USP4 (Ubiquitin carboxyl-terminal hydrolase 4) in Sus scrofa

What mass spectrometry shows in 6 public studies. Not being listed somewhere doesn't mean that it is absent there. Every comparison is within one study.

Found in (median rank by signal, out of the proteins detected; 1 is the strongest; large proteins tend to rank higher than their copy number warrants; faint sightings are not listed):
- granulosa cells	rank 1900 of 4300 (1 study)
- cerebral cortex	rank 2500 of 4600 (1 study)
- pancreatic ductal organoids	rank 3600 of 8300 (1 study)
- endometrium	rank 3000 of 5100 (1 study)
- pancreas	rank 3900 of 6900 (1 study)
- caudate nucleus	rank 3500 of 5100 (1 study)
- lung	rank 4000 of 6100 (1 study)